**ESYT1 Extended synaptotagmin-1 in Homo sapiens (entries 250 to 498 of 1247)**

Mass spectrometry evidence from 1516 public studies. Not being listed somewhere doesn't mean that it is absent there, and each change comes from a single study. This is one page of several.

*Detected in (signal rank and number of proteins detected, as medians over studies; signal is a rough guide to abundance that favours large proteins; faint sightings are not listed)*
* MM6 cells; rank 520 of 5900 (1 study)
* lentoid bodies; rank 630 of 8700 (1 study)
* MKL-1 cells (Homo sapiens with Merkel cell polyomavirus); rank 420 of 3900 (1 study)
* dental pulp stem cells; rank 450 of 4400 (1 study)
* mature monocyte-derived dendritic cells (Homo sapiens with human herpesvirus 2); rank 420 of 3800 (1 study)
* osteosarcoma cells; rank 570 of 7100 (1 study)
* foreskin fibroblasts; rank 370 of 3000 (3 studies, 300 to 630)
* OVCAR-8 cells; rank 530 of 6000 (3 studies, 370 to 820)
* DU145 cells; rank 540 of 6200 (2 studies, 450 to 640)
* paraganglioma; rank 410 of 3500 (1 study)
* prostate cancer cells; rank 470 of 4500 (4 studies, 210 to 1300)
* H1975 cells; rank 380 of 3000 (1 study)
* BT-549 cells; rank 540 of 5900 (4 studies, 320 to 1200)
* blood outgrowth endothelial cells; rank 640 of 8300 (1 study)
* mesangial cells; rank 580 of 6800 (1 study)
* OCI-AML5 cells; rank 540 of 5900 (1 study)
* THP-1 macrophages (Homo sapiens with Vaccinia virus); rank 600 of 7200 (1 study)
* bone marrow stromal cells; rank 370 of 2800 (2 studies, 350 to 400)
* DKFZ-BT66 cells; rank 530 of 5700 (1 study)
* SNU-C5 cells (Homo sapiens with Escherichia coli); rank 680 of 9100 (1 study)
* SD-1 cells; rank 540 of 5700 (1 study)
* NCH82 cells; rank 360 of 2600 (1 study)
* leukemic stem/progenitor cells; rank 630 of 7800 (1 study)
* WM239A cells; rank 610 of 7200 (1 study)
* monocyte-derived mature dendritic cells (Homo sapiens with Human alphaherpesvirus 1); rank 450 of 3900 (1 study)
* SIG-M5 cells; rank 550 of 5800 (1 study)
* 3D bone model; rank 420 of 3300 (1 study)
* RPE1 cells; rank 400 of 3000 (5 studies, 270 to 720)
* HFFF2 cells (Homo sapiens with Human betaherpesvirus 5); rank 600 of 6800 (1 study)
* mature monocyte-derived dendritic cells (Homo sapiens with human herpesvirus 1); rank 440 of 3800 (1 study)
* AC16 cells; rank 580 of 6500 (2 studies, 400 to 770)
* synovial membrane; rank 600 of 7000 (1 study)
* WI-38 cells; rank 360 of 2500 (1 study)
* D283 Med cells; rank 710 of 9600 (1 study)
* myoblasts (Homo sapiens with Zika virus); rank 420 of 3300 (1 study)
* ovarian tumor; rank 630 of 7300 (3 studies, 400 to 1100)
* RPMI-8226 cells; rank 580 of 6200 (2 studies, 310 to 850)
* KG-1 cells; rank 570 of 6000 (1 study)
* dermal fibroblasts; rank 540 of 5300 (10 studies, middle half 340 to 830)
* AGS cells; rank 540 of 5300 (3 studies, 440 to 550)
* aortic endothelial cells; rank 580 of 6100 (2 studies, 280 to 880)
* MCF7 and T47D cells; rank 640 of 7400 (1 study)
* monocyte-derived mature dendritic cells (Homo sapiens with Human alphaherpesvirus 2); rank 460 of 3900 (1 study)
* thymus; rank 410 of 3100 (1 study)
* IMR-90 cells; rank 640 of 7500 (1 study)
* glomerulus; rank 300 of 1600 (6 studies, 180 to 640)
* OVCAR-3 cells; rank 640 of 7300 (3 studies, 480 to 860)
* Hs 578T cells; rank 560 of 5600 (2 studies, 210 to 910)
* 451Lu cells; rank 470 of 4000 (1 study)
* ovarian carcinoma; rank 500 of 4400 (1 study)
* synovial fibroblasts; rank 480 of 4100 (2 studies, 200 to 750)
* MDA-MB-468 cells; rank 560 of 5600 (5 studies, 440 to 900)
* mature monocyte-derived dendritic cells; rank 460 of 3800 (1 study)
* SK-N-SH cells; rank 430 of 3300 (1 study)
* aortic smooth muscle cells; rank 550 of 5300 (1 study)
* HepAD38 cells; rank 500 of 4400 (1 study)
* induced pluripotent stem cells; rank 630 of 7000 (20 studies, middle half 490 to 960)
* endothelial colony forming cells; rank 690 of 8300 (1 study)
* MCF7 cells; rank 490 of 4100 (38 studies, middle half 230 to 670)
* SNU-C5 cells; rank 680 of 8000 (1 study)
* iPS cells; rank 440 of 3400 (5 studies, 330 to 760)
* meibomian gland carcinoma cells; rank 470 of 3800 (1 study)
* K562 cells; rank 590 of 5900 (24 studies, middle half 360 to 810)
* SW1463 cells; rank 720 of 8600 (1 study)
* RKO cells; rank 560 of 5200 (9 studies, middle half 420 to 640)
* adrenal medulla; rank 380 of 2400 (1 study)
* testis; rank 490 of 3900 (2 studies, 130 to 840)
* LN-229 cells; rank 350 of 2000 (2 studies, 300 to 400)
* BxPC-3 cells; rank 460 of 3300 (3 studies, 460 to 700)
* breast; rank 380 of 2300 (6 studies, 210 to 680)
* OKF6/TERT1 cells; rank 510 of 4100 (1 study)
* KG-1a cells; rank 610 of 6000 (1 study)
* coronary artery endothelial cells; rank 490 of 3900 (4 studies, 200 to 1800)
* lung endothelial cells; rank 730 of 8500 (1 study)
* dermis; rank 400 of 2500 (2 studies, 120 to 680)
* macrophages; rank 480 of 3600 (2 studies, 420 to 540)
* MDA-MB-231 cells; rank 530 of 4300 (38 studies, middle half 390 to 760)
* HFF-1 cells (Homo sapiens with Monkeypox virus); rank 440 of 3000 (1 study)
* LNCaP AI cells; rank 660 of 6700 (1 study)
* kidney endothelial cells; rank 750 of 8500 (1 study)
* muscle-tendon tissue; rank 440 of 3000 (1 study)
* B-ALL cells; rank 350 of 1800 (1 study)
* A375R cells; rank 610 of 5600 (1 study)
* HEK293A cells; rank 540 of 4400 (1 study)
* H4 neuroglioma cells; rank 480 of 3500 (1 study)
* adrenal gland; rank 650 of 6300 (3 studies, 520 to 770)
* THP-1 macrophages; rank 520 of 4000 (10 studies, middle half 440 to 620)
* liver endothelial cells; rank 750 of 8400 (1 study)
* colon submucosa/wall; rank 450 of 3000 (1 study)
* LM3 cells; rank 600 of 5300 (1 study)
* perirhinal cortex; rank 580 of 4900 (1 study)
* iPSC-derived astrocytes; rank 680 of 6800 (4 studies, 230 to 1400)
* lung tumor; rank 570 of 4700 (5 studies, 170 to 1200)
* SW480 cells; rank 660 of 6500 (9 studies, middle half 560 to 800)
* RPTEC/TERT1 cells; rank 480 of 3300 (2 studies, 280 to 680)
* AML cells; rank 640 of 6000 (3 studies, 310 to 1200)
* Panc 10.05 cells; rank 620 of 5500 (1 study)
* cardiac endothelial cells; rank 770 of 8400 (1 study)
* infrarenal aorta; rank 410 of 2300 (1 study)
* prefrontal cortex; rank 780 of 8500 (1 study)
* NALM-6 cells; rank 770 of 8100 (1 study)
* H1299 cells; rank 730 of 7300 (3 studies, 690 to 860)
* A549 cells (Homo sapiens with Influenza A virus); rank 720 of 7100 (4 studies, 370 to 1100)
* hepatocyte-like cells; rank 490 of 3300 (1 study)
* NCI-H838 cells; rank 480 of 3100 (1 study)
* PC-3 and PC-3M cells; rank 440 of 2600 (1 study)
* HCA2 fibroblasts; rank 380 of 2000 (1 study)
* Huh7 cells (Homo sapiens with Dengue virus); rank 370 of 1800 (1 study)
* pancreatic duct-like organoids; rank 620 of 5200 (2 studies, 390 to 860)
* low-grade serous ovarian cancer cells; rank 500 of 3400 (1 study)
* liver spheroids; rank 530 of 3700 (2 studies, 440 to 620)
* Panc-1 cells; rank 650 of 5600 (8 studies, middle half 550 to 830)
* KM12 cells; rank 650 of 5500 (2 studies, 500 to 790)
* OV81.2 cells; rank 740 of 7200 (1 study)
* mobilized peripheral blood CD34+ cells; rank 800 of 8300 (1 study)
* vertebra bone marrow; rank 650 of 5400 (1 study)
* H441 cells; rank 760 of 7600 (3 studies, 530 to 1100)
* metastatic tumor; rank 400 of 2100 (1 study)
* RERF-LC-KJ cells; rank 500 of 3300 (1 study)
* CA1 region of hippocampus; rank 650 of 5300 (1 study)
* iPSC-derived astrocytes (Homo sapiens with JC polyomavirus); rank 770 of 7600 (1 study)
* low-density neutrophils; rank 510 of 3200 (1 study)
* monocyte-derived mature dendritic cells; rank 560 of 3900 (1 study)
* EA.hy926 cells; rank 790 of 7900 (2 studies, 660 to 930)
* HSB-2 cells; rank 520 of 3300 (1 study)
* skin; rank 530 of 3400 (11 studies, middle half 390 to 1100)
* CuFi-5 cells; rank 550 of 3700 (1 study)
* lung adenocarcinoma cells; rank 760 of 7100 (2 studies, 450 to 1100)
* meningioma; rank 360 of 1600 (2 studies, 360 to 370)
* neural stem cells; rank 830 of 8400 (2 studies, 600 to 1100)
* N/TERT keratinocytes; rank 620 of 4700 (1 study)
* iPSC-derived myoblasts; rank 690 of 5700 (1 study)
* Flp-In T-REx 293 cells; rank 830 of 8300 (1 study)
* carotid atherosclerotic plaque; rank 500 of 3000 (2 studies, 300 to 700)
* myoblasts; rank 470 of 2700 (2 studies, 440 to 500)
* bone marrow; rank 560 of 3800 (2 studies, 520 to 600)
* entorhinal cortex; rank 630 of 4800 (1 study)
* DAOY cells; rank 700 of 5900 (2 studies, 420 to 990)
* MEG-01 cells; rank 790 of 7300 (2 studies, 670 to 910)
* A375 cells; rank 680 of 5500 (15 studies, middle half 480 to 920)
* WaGa cells (Homo sapiens with Merkel cell polyomavirus); rank 600 of 4200 (1 study)
* SW620 cells; rank 660 of 5000 (6 studies, 250 to 1600)
* SK-N-SH cells (Homo sapiens with Japanese encephalitis virus); rank 520 of 3200 (1 study)
* HPAC cells; rank 450 of 2400 (3 studies, 320 to 1200)
* AsPC-1 cells; rank 590 of 4000 (3 studies, 360 to 660)
* pleura; rank 690 of 5500 (1 study)
* fibroblasts (Homo sapiens with Human betaherpesvirus 5); rank 770 of 6900 (1 study)
* monocytes; rank 500 of 2900 (4 studies, 340 to 1000)
* hCMEC/D3 cells; rank 690 of 5500 (2 studies, 680 to 700)
* OCI-AML3 cells; rank 670 of 5100 (2 studies, 600 to 730)
* breast tumor; rank 600 of 4100 (7 studies, 160 to 1300)
* intestinal organoid monolayers (Homo sapiens with microbial community); rank 750 of 6300 (1 study)
* T-REx-293 cells; rank 790 of 7100 (2 studies, 650 to 940)
* iPSC-derived macrophages; rank 640 of 4500 (4 studies, 460 to 980)
* colon mucosa; rank 580 of 3700 (4 studies, 490 to 730)
* 293T cells; rank 690 of 5400 (2 studies, 550 to 830)
* Caco-2 cells (Homo sapiens with Severe acute respiratory syndrome coronavirus 2); rank 680 of 5100 (4 studies, 470 to 1200)
* MDA-MB-435 cells; rank 430 of 2000 (1 study)
* embryoid bodies; rank 810 of 7200 (1 study)
* granulosa cells; rank 610 of 4000 (4 studies, 500 to 880)
* U937 cells; rank 730 of 5800 (5 studies, 460 to 1600)
* A549 cells; rank 760 of 6200 (30 studies, middle half 590 to 890)
* GP2d cells; rank 760 of 6200 (1 study)
* LNCaP cells; rank 690 of 5000 (8 studies, middle half 470 to 1000)
* MKN cells; rank 460 of 2200 (1 study)
* PSN1 cells; rank 920 of 8900 (1 study)
* SK-N-SH cells (Homo sapiens with West Nile virus); rank 560 of 3200 (1 study)
* low-grade serous ovarian carcinoma cell lines; rank 720 of 5500 (1 study)
* epidermis; rank 470 of 2300 (3 studies, 380 to 1100)
* HepG2 cells; rank 760 of 6000 (20 studies, middle half 590 to 1000)
* ChiPS4 cells; rank 610 of 3900 (1 study)
* UM-UC-3 cells; rank 640 of 4100 (2 studies, 260 to 1000)
* NT2 cells; rank 770 of 6100 (2 studies, 760 to 790)
* QBI-293 cells; rank 830 of 7000 (1 study)
* keratinocytes; rank 630 of 4100 (6 studies, 460 to 820)
* brain endothelial cells; rank 910 of 8500 (1 study)
* nasal mucosa; rank 490 of 2400 (2 studies, 420 to 560)
* MV4-11 cells; rank 820 of 6700 (5 studies, 400 to 1400)
* JHOC-5 cells; rank 840 of 6900 (2 studies, 490 to 1200)
* PL-21 cells; rank 760 of 5700 (1 study)
* triple-negative breast cancer cells; rank 480 of 2300 (1 study)
* H226 cells; rank 570 of 3100 (1 study)
* umbilical vein endothelial cells; rank 650 of 4100 (6 studies, 420 to 870)
* myotubes; rank 510 of 2500 (3 studies, 310 to 840)
* bone marrow plasma cells; rank 710 of 4900 (2 studies, 690 to 740)
* SK-OV-3 cells; rank 670 of 4400 (4 studies, 340 to 1000)
* iPSC-derived neuronal cells; rank 890 of 7600 (1 study)
* OMM2.3 cells; rank 580 of 3300 (1 study)
* U251 cells; rank 750 of 5400 (3 studies, 720 to 860)
* WPMY-1 cells; rank 570 of 3100 (1 study)
* Expi293F cells; rank 610 of 3400 (1 study)
* pancreatic cancer cells; rank 820 of 6300 (3 studies, 360 to 1100)
* luminal progenitor cells; rank 800 of 5800 (1 study)
* HGEK-16 gingival keratinocytes (Homo sapiens with Aggregatibacter aphrophilus); rank 600 of 3300 (1 study)
* NCI-H1975 cells; rank 780 of 5500 (2 studies, 280 to 1300)
* NCI-H1568 cells; rank 890 of 7200 (1 study)
* MCF10A cells; rank 620 of 3400 (11 studies, middle half 520 to 710)
* PeTa cells; rank 640 of 3700 (1 study)
* chorionic villi; rank 360 of 1100 (2 studies, 330 to 390)
* SQ20B cells; rank 600 of 3200 (1 study)
* metastatic pancreatic ductal adenocarcinoma tumor; rank 900 of 7000 (1 study)
* neuroepithelial stem cells; rank 610 of 3200 (1 study)
* BT40 cells; rank 730 of 4600 (1 study)
* BT-20 cells; rank 840 of 6000 (2 studies, 610 to 1100)
* LM2 cells; rank 930 of 7400 (1 study)
* iPSC-derived neural cells; rank 990 of 8300 (1 study)
* MDA-MB-415 cells; rank 690 of 4000 (1 study)
* MUTZ-3 cells; rank 700 of 4200 (1 study)
* SiHa cells (Homo sapiens with Human papillomavirus type 16); rank 680 of 3900 (1 study)
* SCC-25 cells; rank 620 of 3300 (1 study)
* MOLT-16 cells; rank 630 of 3400 (1 study)
* A-498 cells; rank 800 of 5300 (2 studies, 500 to 1100)
* lymph node perfusate; rank 420 of 1500 (1 study)
* breast cell lines; rank 530 of 2300 (1 study)
* Huh7 cells (Homo sapiens with Poliovirus); rank 460 of 1800 (1 study)
* RC-K8 cells; rank 980 of 7800 (1 study)
* pelvis; rank 810 of 5400 (1 study)
* teratoma; rank 650 of 3400 (1 study)
* bronchial epithelial cells; rank 670 of 3700 (3 studies, 290 to 730)
* fibroblastic foci; rank 500 of 2000 (2 studies, 240 to 750)
* HPAF-II cells; rank 580 of 2700 (3 studies, 560 to 760)
* CaOV3 cells; rank 790 of 5000 (1 study)
* carotid artery; rank 520 of 2200 (1 study)
* premotor cortex; rank 680 of 3700 (1 study)
* CHP-212 cells; rank 490 of 1900 (1 study)
* intermediate monocytes; rank 720 of 4100 (1 study)
* pancreatic tumor; rank 800 of 5100 (4 studies, 450 to 1500)
* SEM cells; rank 1000 of 8100 (1 study)
* A549-ACE2 cells (Homo sapiens with Severe acute respiratory syndrome coronavirus 2); rank 850 of 5700 (3 studies, 730 to 1400)
* skull bone marrow; rank 740 of 4300 (1 study)
* CCRF-CEM cells; rank 690 of 3600 (1 study)
* exocrine pancreas parenchyma; rank 570 of 2500 (1 study)
* UMRC-2 cells; rank 570 of 2400 (1 study)
* A549-ACE2 cells; rank 870 of 5700 (3 studies, 700 to 1400)
* NUGC cells; rank 550 of 2200 (1 study)
* embryonic stem cells; rank 970 of 7100 (6 studies, 370 to 1300)
* cardiac microtissue; rank 670 of 3300 (1 study)
* Huh-7 Lunet cells; rank 610 of 2700 (1 study)
* skull; rank 760 of 4200 (2 studies, 690 to 840)
* placental villi (Homo sapiens with Zika virus); rank 670 of 3200 (1 study)
* RMG-1 cells; rank 600 of 2500 (1 study)
* DKFZ-BT40 cells; rank 900 of 5600 (1 study)
* HCC827 cells; rank 810 of 4500 (2 studies, 350 to 1300)
* pelvis bone marrow; rank 890 of 5500 (1 study)
* SKM-1 cells; rank 940 of 6000 (1 study)
* EBC-1 cells; rank 850 of 5000 (2 studies, 340 to 1400)
* K029A cells; rank 980 of 6600 (1 study)
* prostate cancer organoids; rank 1000 of 7100 (1 study)
* pancreatic ductal adenocarcinoma xenograft (Homo sapiens with Mus musculus); rank 640 of 2800 (1 study)